## dnaA – Chromosomal replication initiator protein DnaA in Staphylococcus aureus [Q2G2H5]

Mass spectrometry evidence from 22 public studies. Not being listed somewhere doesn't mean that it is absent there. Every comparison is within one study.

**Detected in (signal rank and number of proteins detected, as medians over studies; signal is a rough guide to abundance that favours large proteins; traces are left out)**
* cultured cells [#410 of 1300 (20 studies, middle half 330 to 510)]

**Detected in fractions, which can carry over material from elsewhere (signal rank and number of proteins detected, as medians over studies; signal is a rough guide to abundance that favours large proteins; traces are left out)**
* cultured cells, insoluble fraction [#160 of 600 (1 study)]
* cultured cells, cell surface [#210 of 750 (1 study)]

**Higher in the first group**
* Staphylococcus aureus strain BPH2819 cultured cells | pooled human serum (2 h) vs RPMI 1640 medium (2 h) | 2.1x (n=6)
* Staphylococcus aureus JE2 (MRSA) cultures grown on agar | growth on bovine serum vs growth on BHI | 1.9x (n=5)
* Staphylococcus aureus JE2 (MRSA) cultures grown on agar | growth in milk vs growth on BHI | 2.9x (n=5)
* Staphylococcus aureus JE2 (MRSA) cultures grown on agar | growth in milk vs growth on bovine serum | 1.6x (n=5)

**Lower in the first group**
* Staphylococcus aureus Newman cells recovered from titanium discs after 24 h | nanopillar surface NW-850-5 vs smooth titanium control surface | 1.5x (n=3)
* S. aureus Newman cultured in TSB | crizotinib (0.5x MIC, 1 h) vs untreated | 1.6x (n=3)

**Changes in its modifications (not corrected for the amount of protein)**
* Y283 phosphorylation (Q2G2H5): Staphylococcus aureus cultures exposed to acidic DMEM | pknB deletion vs wild type | 2.3x higher (n=4)